speD S-adenosylmethionine decarboxylase proenzyme, Yersinia pestis [Q8ZBJ7]

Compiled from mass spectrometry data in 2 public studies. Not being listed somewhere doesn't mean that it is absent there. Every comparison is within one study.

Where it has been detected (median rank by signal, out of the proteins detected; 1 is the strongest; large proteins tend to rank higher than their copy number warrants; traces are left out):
- cultured cells | rank 840 of 1600 (1 study)

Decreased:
- Yersinia pestis KIM10+ grown in LB broth at 21 °C to mid-exponential phase | hdfR deletion vs wild type, grown at 21 °C | 1.7x (n=5)
- Yersinia pestis KIM10+ grown in LB broth at 37 °C to mid-exponential phase | hdfR deletion vs wild type, grown at 37 °C | 2x (n=5)